## TGGT1_201680, Putative eukaryotic initiation factor-3 subunit 10 in Toxoplasma gondii [S7WB14]

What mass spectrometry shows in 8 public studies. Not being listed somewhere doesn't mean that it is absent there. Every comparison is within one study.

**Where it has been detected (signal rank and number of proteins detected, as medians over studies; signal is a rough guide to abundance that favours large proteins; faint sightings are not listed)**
- tachyzoites: #120 of 4400 (3 studies, 62 to 140)
- cultured cells: #130 of 2600 (1 study)

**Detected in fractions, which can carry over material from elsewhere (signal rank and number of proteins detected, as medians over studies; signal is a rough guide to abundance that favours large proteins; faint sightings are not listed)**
- tachyzoites, exosomes: #47 of 320 (1 study)
- tachyzoites, cytoskeleton: #250 of 980 (1 study)

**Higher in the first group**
- cultured human cells; Toxoplasma gondii infection vs uninfected: quantified only in infected (n=6)

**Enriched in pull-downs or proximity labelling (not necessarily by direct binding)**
- anti-HA immunoprecipitations from Toxoplasma gondii tachyzoites; SDHB-HA pull-down vs QCR2-HA pull-down: 3.3x (n=4)